## Danio rerio higd1a (hypoxia induced gene 1)

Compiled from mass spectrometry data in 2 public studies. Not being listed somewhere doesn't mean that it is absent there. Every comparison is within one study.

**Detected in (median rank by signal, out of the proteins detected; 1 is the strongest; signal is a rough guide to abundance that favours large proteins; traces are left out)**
  ventricle  no. 2000 of 5000 (1 study)
  atrium  no. 2100 of 5300 (1 study)

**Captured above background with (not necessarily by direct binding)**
  AHA-labeled (4 mM, 48 h) vs unlabeled control, in BONCAT (DBCO-agarose click) pull-downs from whole zebrafish larvae: quantified only in AHA 48 h (n=3)